# Polar metabolites of healthy mouse lung by positive-mode LC-MS

Lungs were taken from tumour-free mice at necropsy, weighed, snap-frozen and extracted in cold methanol, acetonitrile and water. The extract was run on reversed-phase liquid chromatography with positive-mode mass spectrometry. These healthy lungs served as controls in a study of why breast cancer cells that spread to skeletal muscle grow poorly there but colonise the lung.

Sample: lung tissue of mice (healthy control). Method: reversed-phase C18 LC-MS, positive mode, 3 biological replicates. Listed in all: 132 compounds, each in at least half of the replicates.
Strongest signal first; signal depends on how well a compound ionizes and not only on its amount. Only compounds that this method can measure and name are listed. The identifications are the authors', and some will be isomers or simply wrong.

1. Carnitine
2. CAR 2:0
3. Taurine
4. Hypoxanthine
5. Glutamic acid
6. Glutathione
7. AMP
8. Valine
9. Nicotinamide
10. Adenosine
11. Proline
12. Tryptophan
13. Leucine
14. 5-Oxoproline
15. Glutamine
16. Glycine
17. Methionine
18. Lysine
19. Aspartic acid
20. Alanine
21. CAR 4:0
22. Tyrosine
23. Phenylalanine
24. Inosine
25. GMP
26. Glutathione disulfide
27. Arginine
28. Threonine
29. Spermidine
30. Xanthine
31. Histidine
32. Citrulline
33. Cytidine
34. UMP
35. Uric acid
36. Serine
37. gamma-Oxalocrotonic acid
38. Adenine
39. Ascorbic acid
40. Cytosine
41. Glycerophosphoethanolamine
42. Guanosine
43. N-Acetylhistidine
44. trans-4-Hydroxyproline
45. Hypotaurine
46. Asparagine
47. CAR 5:0
48. Serotonin
49. 5'-Methylthioadenosine
50. Guanine
51. Ornithine
52. CMP
53. S-Glutathionylcysteine
54. Uracil
55. CAR 18:1
56. Methionine sulfoxide
57. CAR 14:0
58. S-Adenosylhomocysteine
59. CAR 6:0
60. Allantoin
61. Guanidoacetic acid
62. CAR 16:1
63. Phosphocreatine
64. Cysteinylglycine
65. CAR 3:0
66. gamma-Glutamylglutamine
67. CAR 18:1;O
68. 5-Hydroxyisouric acid
69. S-Adenosylmethionine
70. Sphingosine
71. N1-Acetylspermidine
72. Phosphoserine
73. gamma-Glutamylalanine
74. Cysteine
75. ADMA
76. CAR 18:2
77. N-Acetylmethionine
78. N-Methylethanolamine phosphate
79. Allantoic acid
80. Spermine
81. CAR 8:0;OH
82. N-Acetylaspartic acid
83. CAR 10:0;OH
84. Methylmalonylcarnitine
85. Putrescine
86. CAR 3:0;DC
87. CAR 5:0;OH
88. CAR 16:0;OH
89. 3D-(3,5/4)-Trihydroxycyclohexane-1,2-dione
90. Mevalonic acid
91. CAR 8:0
92. Dehydroascorbic acid
93. 4-Hydroxyphenylacetylglutamic acid
94. CAR 6:1
95. Tyramine
96. CDP-choline
97. 4-Imidazolone-5-propanoic acid
98. gamma-Glutamyl-gamma-aminobutyric acid
99. Hydroxynonanoylcarnitine
100. Kynurenine
101. N-Acetylphenylalanine
102. Homocysteine
103. DOPA
104. 2-Aminomuconic acid
105. CAR 12:0;OH
106. Pyridoxal
107. CAR 5:1
108. N-Acetylglutamic acid
109. Leukotriene C4
110. CAR 18:3
111. CAR 12:1
112. CAR 7:0;diacid
113. Methylglutarylcarnitine
114. CAR 22:6
115. Argininosuccinic acid
116. CAR 8:1
117. Cystine
118. Thymine
119. CAR 3:1
120. dAMP
121. CAR 12:0;DC
122. N-Formylkynurenine
123. CAR 11:0;OH
124. CAR 17:0
125. Epinephrine
126. Xanthosine
127. CAR 10:0
128. CAR 22:5; seen in 2 of 3
129. Biliverdin
130. CAR 16:1;O; seen in 2 of 3
131. Testosterone
132. Deoxycholic acid; seen in 2 of 3

Free carnitine and acetylcarnitine lead the list, followed by taurine, hypoxanthine, glutamate and glutathione. High hypoxanthine often reflects ATP breakdown between death and freezing. Lung holds a lot of blood, so some metabolites will partly come from blood.